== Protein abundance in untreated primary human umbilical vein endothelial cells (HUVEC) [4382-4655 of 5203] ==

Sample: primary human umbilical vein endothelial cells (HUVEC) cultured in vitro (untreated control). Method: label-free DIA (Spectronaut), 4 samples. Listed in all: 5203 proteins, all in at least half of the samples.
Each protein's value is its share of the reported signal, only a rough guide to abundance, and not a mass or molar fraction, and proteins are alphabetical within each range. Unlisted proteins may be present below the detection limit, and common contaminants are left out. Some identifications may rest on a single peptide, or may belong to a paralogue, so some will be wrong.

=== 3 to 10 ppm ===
Atypical chemokine receptor 3 (ACKR3) [P25106]; Medium-chain acyl-CoA ligase ACSF2, mitochondrial (ACSF2) [Q96CM8]; Agrin (AGRN) [O00468]; Allograft inflammatory factor 1-like (AIF1L) [Q9BQI0]; GDP-Man:Man(3)GlcNAc(2)-PP-Dol alpha-1,2-mannosyltransferase (ALG11) [Q2TAA5]; RNA demethylase ALKBH5 (ALKBH5) [Q6P6C2]; Apolipoprotein L3 (APOL3) [O95236]; Serine/threonine-protein kinase A-Raf (ARAF) [P10398]; ADP-ribosylation factor GTPase-activating protein 3 (ARFGAP3) [Q9NP61]; ADP-ribosylation factor-like protein 6-interacting protein 1 (ARL6IP1) [Q15041]; ADP-ribosylation factor-like protein 6-interacting protein 6 (ARL6IP6) [Q8N6S5]; LisH domain-containing protein ARMC9 (ARMC9) [Q7Z3E5]; Agouti-signaling protein (ASIP) [P42127]; ATP synthase mitochondrial F1 complex assembly factor 1 (ATPAF1) [Q5TC12]; Beta-1,4-galactosyltransferase 5 (B4GALT5) [O43286]; BAG family molecular chaperone regulator 4 (BAG4) [O95429]; Biogenesis of lysosome-related organelles complex 1 subunit 2 (BLOC1S2) [Q6QNY1]; Bromodomain-containing protein 4 (BRD4) [O60885]; Ashwin (C2orf49) [Q9BVC5]; Complement C3 (C3) [P01024]; Complement C4-A (C4A/C4B) [P0C0L4]; UPF0489 protein C5orf22 (C5orf22) [Q49AR2].
UPF0669 protein C6orf120 (C6orf120) [Q7Z4R8]; UPF0598 protein C8orf82 (C8orf82) [Q6P1X6]; Calcium/calmodulin-dependent protein kinase type 1 (CAMK1) [Q14012]; Translation initiation factor eIF2 assembly protein (CDC123) [O75794]; Cadherin-2 (CDH2) [P19022]; Cyclin-dependent kinase 2-associated protein 1 (CDK2AP1) [O14519]; Ceramide synthase 5 (CERS5) [Q8N5B7]; Chondroitin sulfate glucuronyltransferase (CHPF2) [Q9P2E5]; Protein Churchill (CHURC1) [Q8WUH1]; Cytoskeleton-associated protein 2 (CKAP2) [Q8WWK9]; Cyclin-dependent kinases regulatory subunit 1 (CKS1B) [P61024]; Battenin (CLN3) [Q13286]; Protein CLN8 (CLN8) [Q9UBY8]; CCR4-NOT transcription complex subunit 2 (CNOT2) [Q9NZN8]; CCR4-NOT transcription complex subunit 7 (CNOT7) [Q9UIV1]; Conserved oligomeric Golgi complex subunit 1 (COG1) [Q8WTW3]; Conserved oligomeric Golgi complex subunit 7 (COG7) [P83436]; COMM domain-containing protein 6 (COMMD6) [Q7Z4G1]; Cleavage and polyadenylation specificity factor subunit 4 (CPSF4) [O95639]; Carnitine O-acetyltransferase (CRAT) [P43155]; Alpha-catulin (CTNNAL1) [Q9UBT7]; Cathepsin S (CTSS) [P25774].
Cytoplasmic tRNA 2-thiolation protein 2 (CTU2) [Q2VPK5]; Cysteine-rich and transmembrane domain-containing protein 1 (CYSTM1) [Q9H1C7]; Dystroglycan 1 (DAG1) [Q14118]; Lipoamide acyltransferase component of branched-chain alpha-keto acid dehydrogenase complex, mitochondrial (DBT) [P11182]; Dynactin subunit 5 (DCTN5) [Q9BTE1]; Dihydrofolate reductase (DHFR) [P00374]; Divergent protein kinase domain 2A (DIPK2A) [Q8NDZ4]; DnaJ homolog subfamily B member 12 (DNAJB12) [Q9NXW2]; Dolichyldiphosphatase 1 (DOLPP1) [Q86YN1]; UDP-N-acetylglucosamine--dolichyl-phosphate N-acetylglucosaminephosphotransferase (DPAGT1) [Q9H3H5]; Histone-lysine N-methyltransferase EHMT1 (EHMT1) [Q9H9B1]; Eukaryotic translation initiation factor 1b (EIF1B) [O60739]; Elongator complex protein 3 (ELP3) [Q9H9T3]; ER membrane protein complex subunit 10 (EMC10) [Q5UCC4]; GTPase Era, mitochondrial (ERAL1) [O75616]; Receptor tyrosine-protein kinase erbB-2 (ERBB2) [P04626]; Phenylalanine--tRNA ligase, mitochondrial (FARS2) [O95363]; FAST kinase domain-containing protein 5, mitochondrial (FASTKD5) [Q7L8L6]; Protein FMC1 homolog (FMC1) [Q96HJ9]; Folylpolyglutamate synthase, mitochondrial (FPGS) [Q05932]; Guided entry of tail-anchored proteins factor 1 (GET1) [O00258]; Glioma pathogenesis-related protein 1 (GLIPR1) [P48060].
Bifunctional UDP-N-acetylglucosamine 2-epimerase/N-acetylmannosamine kinase (GNE) [Q9Y223]; Glycerol-3-phosphate acyltransferase 4 (GPAT4) [Q86UL3]; GPN-loop GTPase 1 (GPN1) [Q9HCN4]; Protein GPR107 (GPR107) [Q5VW38]; General transcription factor 3C polypeptide 1 (GTF3C1) [Q12789]; GTP-binding protein 10 (GTPBP10) [A4D1E9]; Protein deacetylase HDAC6 (HDAC6) [Q9UBN7]; HIG1 domain family member 2A, mitochondrial (HIGD2A) [Q9BW72]; 3-keto-steroid reductase/17-beta-hydroxysteroid dehydrogenase 7 (HSD17B7) [P56937]; Heat shock protein HSP 90-alpha A2 (HSP90AA2P) [Q14568]; Heat shock protein beta-6 (HSPB6) [O14558]; Alpha-internexin (INA) [Q16352]; Integrator complex subunit 14 (INTS14) [Q96SY0]; Integrator complex subunit 5 (INTS5) [Q6P9B9]; E3 ubiquitin-protein ligase KCMF1 (KCMF1) [Q9P0J7]; ER lumen protein-retaining receptor 3 (KDELR3) [O43731]; EKC/KEOPS complex subunit LAGE3 (LAGE3) [Q14657]; Low-density lipoprotein receptor-related protein 10 (LRP10) [Q7Z4F1]; Leucine-rich repeat-containing protein 1 (LRRC1) [Q9BTT6]; Transforming growth factor beta activator LRRC32 (LRRC32) [Q14392]; Protein LTV1 homolog (LTV1) [Q96GA3]; Complex III assembly factor LYRM7 (LYRM7) [Q5U5X0].
Mannosyl-oligosaccharide 1,2-alpha-mannosidase IB (MAN1A2) [O60476]; Mediator of RNA polymerase II transcription subunit 1 (MED1) [Q15648]; Mediator of RNA polymerase II transcription subunit 13 (MED13) [Q9UHV7]; Mediator of RNA polymerase II transcription subunit 4 (MED4) [Q9NPJ6]; Methyltransferase-like 26 (METTL26) [Q96S19]; Myeloid leukemia factor 2 (MLF2) [Q15773]; Neprilysin (MME) [P08473]; Molybdopterin synthase catalytic subunit (MOCS2) [O96007]; MORC family CW-type zinc finger protein 3 (MORC3) [Q14149]; MRG/MORF4L-binding protein (MRGBP) [Q9NV56]; Large ribosomal subunit protein uL30m (MRPL30) [Q8TCC3]; Large ribosomal subunit protein bL32m (MRPL32) [Q9BYC8]; Large ribosomal subunit protein bL33m (MRPL33) [O75394]; Methionine-R-sulfoxide reductase B3 (MSRB3) [Q8IXL7]; Microtubule-associated tumor suppressor 1 (MTUS1) [Q9ULD2]; Myosin regulatory light polypeptide 9 (MYL9) [P24844]; N-alpha-acetyltransferase 35, NatC auxiliary subunit (NAA35) [Q5VZE5]; H/ACA ribonucleoprotein complex non-core subunit NAF1 (NAF1) [Q96HR8]; N-acetylglucosamine-1-phosphodiester alpha-N-acetylglucosaminidase (NAGPA) [Q9UK23]; Protein NEDD1 (NEDD1) [Q8NHV4]; Nexilin (NEXN) [Q0ZGT2]; Nuclear factor 1 C-type (NFIC) [P08651].
Nidogen-1 (NID1) [P14543]; NK-tumor recognition protein (NKTR) [P30414]; Nucleolar MIF4G domain-containing protein 1 (NOM1) [Q5C9Z4]; NADPH oxidase 5 (NOX5) [Q96PH1]; Neuroplastin (NPTN) [Q9Y639]; Iron-sulfur cluster transfer protein NUBPL (NUBPL) [Q8TB37]; Protein odr-4 homolog (ODR4) [Q5SWX8]; Partitioning defective 3 homolog (PARD3) [Q8TEW0]; Poly(A)-specific ribonuclease PARN (PARN) [O95453]; Peroxisomal biogenesis factor 3 (PEX3) [P56589]; Phosphatidylinositol 5-phosphate 4-kinase type-2 gamma (PIP4K2C) [Q8TBX8]; cAMP-dependent protein kinase inhibitor alpha (PKIA) [P61925]; Cytosolic phospholipase A2 gamma (PLA2G4C) [Q9UP65]; Urokinase plasminogen activator surface receptor (PLAUR) [Q03405]; Phospholipid scramblase 1 (PLSCR1) [O15162]; DNA-directed RNA polymerase II subunit GRINL1A, isoforms 4/5 (POLR2M) [Q6EEV4]; DNA-directed RNA polymerase III subunit RPC1 (POLR3A) [O14802]; Proteasome maturation protein (POMP) [Q9Y244]; Pancreatic progenitor cell differentiation and proliferation factor (PPDPF) [Q9H3Y8]; Liprin-alpha-1 (PPFIA1) [Q13136]; Prolyl endopeptidase-like (PREPL) [Q4J6C6]; DNA primase large subunit (PRIM2) [P49643].
cAMP-dependent protein kinase type I-beta regulatory subunit (PRKAR1B) [P31321]; Protein kinase C beta type (PRKCB) [P05771]; Serine/threonine-protein kinase D1 (PRKD1) [Q15139]; Serine/threonine-protein kinase D3 (PRKD3) [O94806]; PSME3-interacting protein (PSME3IP1) [Q9GZU8]; Protein tyrosine phosphatase type IVA 1 (PTP4A1) [Q93096]; Queuine tRNA-ribosyltransferase accessory subunit 2 (QTRT2) [Q9H974]; Ras-related protein Rab-43 (RAB43) [Q86YS6]; Rac GTPase-activating protein 1 (RACGAP1) [Q9H0H5]; Probable RNA-binding protein 19 (RBM19) [Q9Y4C8]; RNA-binding protein with multiple splicing (RBPMS) [Q93062]; RalBP1-associated Eps domain-containing protein 1 (REPS1) [Q96D71]; 2-iminobutanoate/2-iminopropanoate deaminase (RIDA) [P52758]; E3 ubiquitin-protein ligase RING1 (RING1) [Q06587]; E3 ubiquitin-protein ligase RNF25 (RNF25) [Q96BH1]; RNA polymerase II-associated protein 1 (RPAP1) [Q9BWH6]; Replication termination factor 2 (RTF2) [Q9BY42]; Runt-related transcription factor 3 (RUNX3/RUNX2) [Q13761]; Protein SAAL1 (SAAL1) [Q96ER3]; Protein SCO2 homolog, mitochondrial (SCO2) [O43819]; SEC14-like protein 1 (SEC14L1) [Q92503]; Protein adenylyltransferase SelO, mitochondrial (SELENOO) [Q9BVL4].
Small EDRK-rich factor 2 (SERF2) [P84101]; SH3 domain-binding glutamic acid-rich-like protein 2 (SH3BGRL2) [Q9UJC5]; Protein Shroom2 (SHROOM2) [Q13796]; NAD-dependent protein deacylase sirtuin-5, mitochondrial (SIRT5) [Q9NXA8]; Peroxisomal membrane protein PMP34 (SLC25A17) [O43808]; Solute carrier family 2, facilitated glucose transporter member 3 (SLC2A3) [P11169]; High affinity copper uptake protein 1 (SLC31A1) [O15431]; Metal cation symporter ZIP14 (SLC39A14) [Q15043]; Mothers against decapentaplegic homolog 2 (SMAD2) [Q15796]; SWI/SNF-related matrix-associated actin-dependent regulator of chromatin subfamily A member 1 (SMARCA1) [P28370]; Sorting nexin-7 (SNX7) [Q9UNH6]; 28S rRNA (uridine-N(3))-methyltransferase (SPOUT1) [Q5T280]; Serglycin (SRGN) [P10124]; STE20/SPS1-related proline-alanine-rich protein kinase (STK39) [Q9UEW8]; SURP and G-patch domain-containing protein 1 (SUGP1) [Q8IWZ8]; Transforming acidic coiled-coil-containing protein 3 (TACC3) [Q9Y6A5]; Transcription initiation factor TFIID subunit 10 (TAF10) [Q12962]; Tubulin-specific chaperone cofactor E-like protein (TBCEL) [Q5QJ74]; TATA box-binding protein-like 1 (TBPL1) [P62380]; TRPM8 channel-associated factor 2 (TCAF2) [A6NFQ2]; tRNA (32-2'-O)-methyltransferase regulator THADA (THADA) [Q6YHU6]; Transducin-like enhancer protein 3 (TLE3) [Q04726].
Transmembrane and coiled-coil domain protein 3 (TMCC3) [Q9ULS5]; Protein TMED8 (TMED8) [Q6PL24]; Transmembrane protein 41A (TMEM41A) [Q96HV5]; Transmembrane protein 50A (TMEM50A) [O95807]; Tumor necrosis factor alpha-induced protein 8 (TNFAIP8) [O95379]; Tensin-1 (TNS1) [Q9HBL0]; Target of EGR1 protein 1 (TOE1) [Q96GM8]; TraB domain-containing protein (TRABD) [Q9H4I3]; Trafficking protein particle complex subunit 12 (TRAPPC12) [Q8WVT3]; Trafficking protein particle complex subunit 2 (TRAPPC2/TRAPPC2B) [P0DI81]; Tripartite motif-containing protein 3 (TRIM3) [O75382]; tRNA-splicing endonuclease subunit Sen34 (TSEN34) [Q9BSV6]; Testis-specific Y-encoded-like protein 5 (TSPYL5) [Q86VY4]; Pre-rRNA-processing protein TSR2 homolog (TSR2) [Q969E8]; Tetratricopeptide repeat protein 6 (TTC6) [Q86TZ1]; TELO2-interacting protein 1 homolog (TTI1) [O43156]; Ubiquitin-conjugating enzyme E2 B (UBE2B) [P63146]; Vacuolar protein sorting-associated protein 37C (VPS37C) [A5D8V6]; Vacuolar protein sorting-associated protein 8 homolog (VPS8) [Q8N3P4]; pre-mRNA 3' end processing protein WDR33 (WDR33) [Q9C0J8]; WD repeat domain phosphoinositide-interacting protein 3 (WDR45B) [Q5MNZ6]; Protein YIPF4 (YIPF4) [Q9BSR8].
YTH domain-containing family protein 1 (YTHDF1) [Q9BYJ9]; Zinc finger and BTB domain-containing protein 7A (ZBTB7A) [O95365]; E3 ubiquitin-protein ligase ZFP91 (ZFP91) [Q96JP5]; Zinc finger protein 346 (ZNF346) [Q9UL40]; Zinc finger protein 428 (ZNF428) [Q96B54].

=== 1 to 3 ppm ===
BRCA1-A complex subunit Abraxas 1 (ABRAXAS1) [Q6UWZ7]; DNA dC->dU-editing enzyme APOBEC-3C (APOBEC3C) [Q9NRW3]; Rho guanine nucleotide exchange factor 6 (ARHGEF6) [Q15052]; Calpain-5 (CAPN5) [O15484]; Complement decay-accelerating factor (CD55) [P08174]; CDC42 small effector protein 2 (CDC42SE2) [Q9NRR3]; Choline/ethanolamine kinase (CHKB) [Q9Y259]; Carbohydrate sulfotransferase 14 (CHST14) [Q8NCH0]; H(+)/Cl(-) exchange transporter 3 (CLCN3) [P51790]; Dual specificity protein kinase CLK3 (CLK3) [P49761]; CCHC-type zinc finger nucleic acid binding protein (CNBP) [P62633]; Coronin-1A (CORO1A) [P31146]; Protein CUSTOS (CUSTOS) [Q96C57]; Copper homeostasis protein cutC homolog (CUTC) [Q9NTM9]; Cylicin-1 (CYLC1) [P35663]; DnaJ homolog subfamily C member 17 (DNAJC17) [Q9NVM6]; Epsin-3 (EPN3) [Q9H201]; FUN14 domain-containing protein 2 (FUNDC2) [Q9BWH2]; Transcriptional repressor p66-alpha (GATAD2A) [Q86YP4]; Growth/differentiation factor 3 (GDF3) [Q9NR23]; Gem-associated protein 7 (GEMIN7) [Q9H840]; Protein GPR108 (GPR108) [Q9NPR9]; GSK3B-interacting protein (GSKIP) [Q9P0R6]; Maleylacetoacetate isomerase (GSTZ1) [O43708]; Transcription initiation factor IIA subunit 2 (GTF2A2) [P52657]; Porphobilinogen deaminase (HMBS) [P08397]; Heat shock factor protein 1 (HSF1) [Q00613]; Immunoglobulin lambda-like polypeptide 5 (IGLL5/IGLC6/IGLC1) [B9A064]; Inositol hexakisphosphate kinase 1 (IP6K1) [Q92551]; Inward rectifier potassium channel 16 (KCNJ16) [Q9NPI9].
Vascular endothelial growth factor receptor 2 (KDR) [P35968]; Uncharacterized protein KIAA1143 (KIAA1143) [Q96AT1]; Chromosome-associated kinesin KIF4A (KIF4A) [O95239]; Leucine-rich repeat-containing protein 41 (LRRC41) [Q15345]; Epididymis-specific alpha-mannosidase (MAN2B2) [Q9Y2E5]; Enoyl-[acyl-carrier-protein] reductase, mitochondrial (MECR) [Q9BV79]; MICOS complex subunit MIC10 (MICOS10) [Q5TGZ0]; MOB kinase activator 3A (MOB3A) [Q96BX8]; Mortality factor 4-like protein 2 (MORF4L2) [Q15014]; Phosphatidylinositol-3,5-bisphosphate 3-phosphatase MTMR2 (MTMR2) [Q13614]; N-alpha-acetyltransferase 20 (NAA20) [P61599]; E3 ubiquitin-protein ligase NEDD4-like (NEDD4L) [Q96PU5]; Neurogranin (NRGN) [Q92686]; Uridine diphosphate glucose pyrophosphatase NUDT14 (NUDT14) [O95848]; Pyroglutamyl-peptidase 1 (PGPEP1) [Q9NXJ5]; Perilipin-2 (PLIN2) [Q99541]; Protein phosphatase 1 regulatory subunit 42 (PPP1R42) [Q7Z4L9]; Proteasome assembly chaperone 4 (PSMG4) [Q5JS54]; Prostaglandin G/H synthase 2 (PTGS2) [P35354]; Ras-related protein Rab-22A (RAB22A) [Q9UL26]; Ras-related protein Rab-2B (RAB2B) [Q8WUD1]; Prenylated Rab acceptor protein 1 (RABAC1) [Q9UI14]; Ran-binding protein 10 (RANBP10) [Q6VN20]; Rho-related GTP-binding protein RhoJ (RHOJ) [Q9H4E5]; Ribosomal oxygenase 1 (RIOX1) [Q9H6W3]; Scavenger receptor class F member 1 (SCARF1) [Q14162]; Protein-associating with the carboxyl-terminal domain of ezrin (SCYL3) [Q8IZE3]; Serine incorporator 1 (SERINC1) [Q9NRX5]; CMP-sialic acid transporter (SLC35A1) [P78382]; Y+L amino acid transporter 2 (SLC7A6) [Q92536].
SUZ RNA-binding domain-containing (SZRD1) [Q7Z422]; Transcription initiation factor TFIID subunit 7 (TAF7) [Q15545]; TRAF family member-associated NF-kappa-B activator (TANK) [Q92844]; Transcription elongation factor A protein-like 4 (TCEAL4) [Q96EI5]; Thrombomodulin (THBD) [P07204]; Mitochondrial import inner membrane translocase subunit Tim17-A (TIMM17A) [Q99595]; Transmembrane protein with metallophosphoesterase domain (TMPPE) [Q6ZT21]; tRNA (adenine(58)-N(1))-methyltransferase catalytic subunit TRMT61A (TRMT61A) [Q96FX7]; Ubiquitin-conjugating enzyme E2 C (UBE2C) [O00762]; WD repeat-containing protein 37 (WDR37) [Q9Y2I8]; Protein YIPF6 (YIPF6) [Q96EC8].